Title: Alb, Albumin, Mus musculus (entries 1 to 206 of 412)

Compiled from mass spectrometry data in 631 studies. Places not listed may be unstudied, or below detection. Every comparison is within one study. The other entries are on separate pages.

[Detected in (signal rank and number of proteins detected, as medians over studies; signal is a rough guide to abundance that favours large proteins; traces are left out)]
- sciatic nerve	#1 of 7000 (3 studies, 1 to 4)
- subcutaneous white adipose tissue	#1 of 6100 (3 studies, 1 to 5)
- epididymal white adipose tissue	#1 of 4800 (3 studies)
- sublingual gland	#1 of 3900 (1 study)
- submandibular gland	#1 of 3900 (1 study)
- ovary	#2 of 6900 (2 studies, 1 to 2)
- pancreatic ductal adenocarcinoma xenograft (Homo sapiens with Mus musculus)	#1 of 2800 (1 study)
- synovial fluid	#1 of 2000 (1 study)
- ascites	#1 of 1500 (2 studies)
- lung tumor	#2 of 5000 (2 studies, 1 to 3)
- cecum	#2 of 4200 (1 study)
- gonadal white adipose tissue	#1 of 1000 (1 study)
- cerebrospinal fluid	#1 of 900 (8 studies)
- brown adipose tissue	#3 of 4600 (7 studies, 1 to 160)
- brain interstitial fluid	#1 of 510 (1 study)
- blood plasma (Mus musculus with Candida albicans)	#1 of 450 (1 study)
- blood plasma	#1 of 450 (20 studies)
- blood serum	#1 of 350 (7 studies)
- efferent mesenteric lymph	#1 of 350 (1 study)
- afferent mesenteric lymph	#1 of 330 (1 study)
- bronchoalveolar lavage fluid	#1 of 320 (5 studies, 1 to 2)
- neuroblastoma tumor	#6 of 8200 (2 studies, 2 to 9)
- ileum (Mus musculus with Schistosoma mansoni)	#2 of 1100 (1 study)
- adipose tissue	#5 of 6500 (1 study)
- skin	#4 of 2600 (4 studies, 1 to 6)
- oral lavage	#1 of 200 (1 study)
- lung	#6 of 5400 (20 studies, middle half 2 to 8)
- colonic mucus	#3 of 1500 (1 study)
- peritoneal fluid	#1 of 160 (1 study)
- cochlea	#3 of 1300 (1 study)
- urinary catheter (Mus musculus with Enterococcus faecalis)	#1 of 140 (1 study)
- amniotic fluid	#2 of 530 (1 study)
- gonadal adipose tissue	#7 of 6400 (1 study)
- right atrium	#6 of 5500 (2 studies, 3 to 10)
- middle cerebral artery	#3 of 1100 (1 study)
- intestine	#8 of 7600 (3 studies, 1 to 16)
- left atrium	#7 of 5300 (2 studies, 2 to 12)
- forearm bone	#8 of 6400 (1 study)
- tendon	#5 of 2300 (3 studies, 4 to 8)
- pelvis	#9 of 6100 (1 study)
- carotid artery	#2 of 300 (1 study)
- aorta	#6 of 2800 (6 studies, 2 to 100)
- stomach	#11 of 7700 (3 studies, 9 to 180)
- kidney	#9 of 5100 (27 studies, middle half 2 to 21)
- colon	#8 of 3300 (10 studies, middle half 4 to 12)
- back skin	#8 of 3600 (1 study)
- right ventricle	#10 of 4800 (4 studies, 4 to 29)
- proximal colon	#11 of 5900 (1 study)
- thymus	#13 of 7800 (3 studies, 12 to 1200)
- femur	#9 of 3700 (2 studies, 8 to 10)
- small mesenteric artery	#5 of 1100 (1 study)
- kidney glomerulus	#15 of 8800 (1 study)
- back skin dermis	#7 of 1900 (1 study)
- spleen	#13 of 6300 (10 studies, middle half 10 to 280)
- bone marrow	#13 of 6200 (3 studies, 10 to 16)
- jejunum	#10 of 3600 (3 studies, 7 to 33)
- heart left ventricle	#9 of 2900 (5 studies, 5 to 11)
- calvaria	#12 of 4600 (1 study)
- forepaw	#11 of 3500 (1 study)
- distal colon	#16 of 6000 (1 study)
- left ventricle	#15 of 4600 (5 studies, 4 to 18)
- feces (microbial community with Mus musculus)	#4 of 310 (3 studies, 1 to 63)
- liver	#15 of 4300 (98 studies, middle half 6 to 33)
- saliva	#12 of 2700 (1 study)
- heart	#13 of 3100 (28 studies, middle half 8 to 28)
- urine	#5 of 420 (9 studies, middle half 3 to 9)
- rectus femoris muscle	#14 of 2700 (1 study)
- kidney cortex	#12 of 1700 (2 studies, 1 to 22)
- heart infarct border zone	#15 of 2900 (1 study)
- ileum	#12 of 1600 (3 studies, 2 to 100)
- periodontal ligament	#7 of 500 (1 study)
- circle of Willis	#20 of 4000 (1 study)
- soleus muscle	#23 of 5000 (3 studies, 5 to 47)
- prostate	#18 of 3100 (2 studies, 4 to 33)
- colon (Mus musculus with Citrobacter rodentium)	#24 of 4700 (1 study)
- skeletal muscle	#20 of 3000 (14 studies, middle half 14 to 26)
- ear dermis	#16 of 2000 (1 study)
- thoracic aorta	#24 of 4400 (2 studies, 20 to 29)
- cornea (Mus musculus with Homo sapiens)	#11 of 830 (1 study)
- muscle-tendon junction	#24 of 3400 (1 study)
- cornea	#14 of 1000 (2 studies, 11 to 17)
- abscess interface (Mus musculus with Staphylococcus aureus)	#21 of 2200 (1 study)
- embryo head	#40 of 7400 (1 study)
- quadriceps muscle	#27 of 3100 (3 studies, 21 to 27)
- gastrocnemius muscle	#26 of 2600 (6 studies, 17 to 44)
- muscle	#15 of 840 (1 study)
- triceps brachii muscle	#24 of 2000 (1 study)
- pancreas	#17 of 960 (5 studies, 10 to 120)
- hepatocellular carcinoma tumor	#19 of 1100 (1 study)
- tibialis anterior muscle	#30 of 1900 (4 studies, 19 to 43)
- large intestine	#59 of 7300 (1 study)
- humerus	#11 of 240 (1 study)
- kidney abscess (Mus musculus with Staphylococcus aureus)	#33 of 2100 (1 study)
- intestinal juice	#14 of 360 (1 study)
- embryo	#58 of 5700 (1 study)
- peritoneal exudate cells	#54 of 4700 (1 study)
- aortic arch	#33 of 1700 (3 studies, 3 to 44)
- hypothalamus	#56 of 4800 (6 studies, 20 to 160)
- feces	#26 of 990 (1 study)
- seminal vesicle fluid	#20 of 530 (2 studies, 18 to 22)
- anterior presomitic mesoderm	#79 of 7500 (1 study)
- glomerulus	#68 of 4200 (5 studies, 7 to 320)
- cecal contents (microbial community with Mus musculus)	#46 of 1800 (1 study)
- spinal cord	#50 of 2000 (3 studies, 6 to 110)
- feces (Mus musculus with microbial community)	#15 of 170 (1 study)
- liver endothelial cells	#76 of 4100 (1 study)
- frontal cortex	#79 of 4200 (3 studies, 60 to 150)
- cerebellum	#86 of 4400 (10 studies, middle half 62 to 290)
- aortic root	#65 of 2400 (1 study)
- kidney (Mus musculus with Mouse kidney parvovirus)	#61 of 2100 (1 study)
- superior mesenteric artery	#68 of 2400 (1 study)
- brain	#100 of 5100 (34 studies, middle half 78 to 240)
- cecal submucosal edema	#67 of 2100 (1 study)
- lung neutrophils	#94 of 4000 (2 studies, 84 to 100)
- nucleus accumbens	#59 of 1500 (3 studies, 54 to 100)
- neocortex	#110 of 5100 (1 study)
- blood myeloid cells	#120 of 6000 (1 study)
- mammary xenograft tumor (Homo sapiens with Mus musculus)	#140 of 8100 (1 study)
- gastric epithelial cells	#100 of 4400 (1 study)
- retina	#100 of 3800 (10 studies, middle half 67 to 290)
- primary hepatocytes	#120 of 4900 (2 studies)
- somites	#150 of 7500 (1 study)
- bone marrow inflammatory monocytes	#150 of 6700 (1 study)
- striatum	#140 of 4700 (11 studies, middle half 110 to 460)
- peritoneal macrophages	#170 of 6800 (1 study)
- lens	#120 of 3200 (1 study)
- bone marrow neutrophils	#120 of 3400 (3 studies, 85 to 210)
- small intestine	#150 of 5200 (3 studies, 3 to 330)
- CD4+ T cells	#150 of 5000 (3 studies, 120 to 610)
- hepatocytes	#140 of 3900 (5 studies, 22 to 300)
- cardiac outflow tract	#170 of 6200 (1 study)
- hippocampus	#150 of 4200 (35 studies, middle half 76 to 190)
- colon epithelium (Mus musculus with Citrobacter rodentium)	#190 of 6300 (1 study)
- cerebral cortex	#160 of 4500 (9 studies, middle half 87 to 400)
- medial prefrontal cortex	#120 of 2400 (1 study)
- tear fluid	#90 of 1300 (2 studies, 51 to 130)
- caudate putamen	#100 of 1500 (1 study)
- thalamus	#110 of 1500 (1 study)
- medial forebrain bundle	#110 of 1500 (1 study)
- brainstem	#230 of 5000 (2 studies, 29 to 440)
- lineage-negative bone marrow cells	#210 of 4000 (1 study)
- rod photoreceptors	#110 of 1100 (1 study)
- peritoneal mast cells	#230 of 4700 (1 study)
- splenic red pulp macrophages	#280 of 6400 (1 study)
- skeletal muscle fibers	#150 of 1500 (3 studies, 58 to 260)
- bone marrow monocytes	#250 of 4100 (1 study)
- brain endothelial cells	#250 of 3700 (4 studies, 71 to 740)
- cortex	#270 of 4200 (3 studies, 77 to 490)
- nymph (Ixodes ricinus with Mus musculus)	#93 of 470 (1 study)
- alveolar type 2 cells	#260 of 3700 (1 study)
- podocytes	#260 of 3500 (1 study)
- intestinal epithelial cells	#390 of 7300 (1 study)
- cone photoreceptors	#150 of 1100 (1 study)
- intestinal smooth muscle	#150 of 960 (1 study)
- bone marrow stromal cells	#140 of 800 (1 study)
- intestinal villus	#160 of 1000 (1 study)
- forebrain	#430 of 7600 (1 study)
- intestinal crypt (Paneth cell-enriched)	#160 of 1000 (1 study)
- small intestine epithelium	#360 of 4900 (1 study)
- colon epithelial cells	#390 of 5800 (4 studies, 140 to 950)
- glomeruli	#530 of 9700 (1 study)
- corpus callosum	#400 of 5100 (2 studies, 350 to 450)
- head	#430 of 5800 (1 study)
- intestinal crypts	#350 of 3800 (2 studies, 150 to 550)
- leukemia stem cells	#450 of 6100 (2 studies, 310 to 590)
- spleen T cells	#350 of 3300 (1 study)
- lacrimal gland	#240 of 1500 (1 study)
- trachea	#240 of 1300 (1 study)
- hippocampal CA pyramidal cell layer	#400 of 3800 (1 study)
- somatosensory cortex	#110 of 250 (1 study)
- dentate gyrus granule cell layer	#420 of 3700 (1 study)
- bone marrow myeloid cells	#130 of 300 (1 study)
- dentate gyrus	#460 of 3800 (2 studies, 160 to 770)
- fetal liver HSPCs	#480 of 3800 (1 study)
- pancreatic islets	#590 of 5500 (3 studies, 500 to 1500)
- dorsal root ganglion macrophages	#350 of 1900 (1 study)
- midbrain	#580 of 5100 (1 study)
- suprachiasmatic nucleus	#340 of 1500 (1 study)
- myeloid-derived suppressor cells	#170 of 340 (1 study)
- astrocytes	#730 of 6200 (1 study)
- AML cells	#730 of 5600 (1 study)
- kidney tubules	#780 of 6100 (2 studies, 760 to 800)
- motor cortex	#470 of 2100 (1 study)
- bone marrow pro/pre-B cells	#680 of 4200 (1 study)
- liver-recruited macrophages	#740 of 4600 (1 study)
- cardiomyocytes	#690 of 3900 (2 studies, 440 to 940)
- mesangial cells	#680 of 3500 (1 study)
- bloodstream-form parasites (Trypanosoma brucei brucei with Mus musculus)	#850 of 5300 (1 study)
- Purkinje cells	#620 of 2600 (1 study)
- full-grown oocytes	#790 of 4200 (1 study)
- liver sinusoidal endothelial cells	#990 of 6500 (1 study)
- nucleus pulposus	#860 of 4300 (1 study)
- glomerular endothelial cells	#900 of 4000 (1 study)
- spinal cord macrophages	#1300 of 8400 (1 study)
- splenic CD4+ T cells	#610 of 1700 (1 study)
- microglia	#1100 of 5600 (6 studies, 55 to 2100)
- round spermatids	#1300 of 5200 (1 study)
- reticulocytes	#800 of 2000 (1 study)
- naive CD8+ T cells	#1200 of 4300 (1 study)
- tail tendon	#900 of 2300 (1 study)
- embryonic cerebral cortex	#1500 of 6200 (2 studies, 340 to 2600)
- lens fiber cells	#910 of 2300 (1 study)
- type II pneumocytes	#780 of 1600 (1 study)
- cortical GFP-negative cells	#1200 of 3900 (2 studies, 920 to 1500)
- blood progenitor cells	#1900 of 8300 (1 study)
- B cells	#1700 of 6000 (1 study)